Title: ndufab1b, Acyl carrier protein, Danio rerio

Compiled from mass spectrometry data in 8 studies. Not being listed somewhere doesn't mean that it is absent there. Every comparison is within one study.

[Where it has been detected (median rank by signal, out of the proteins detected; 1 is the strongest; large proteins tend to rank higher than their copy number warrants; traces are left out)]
- ventricle  #440 of 5000 (1 study)
- larval trunk  #590 of 5700 (1 study)
- atrium  #680 of 5300 (1 study)
- heart atrium  #470 of 830 (1 study)
- eye  #860 of 2700 (1 study)
- heart  #570 of 1200 (1 study)
- endothelial cells  #950 of 2000 (1 study)

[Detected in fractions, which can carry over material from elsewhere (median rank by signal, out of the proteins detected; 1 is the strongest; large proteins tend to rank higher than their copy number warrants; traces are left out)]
- skeletal muscle, mitochondria  #300 of 1100 (1 study)

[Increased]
- zebrafish PAC2 embryonic cell line cultured cells; day 14 (stationary phase) vs day 8 (exponential phase): 2.1× (n=4)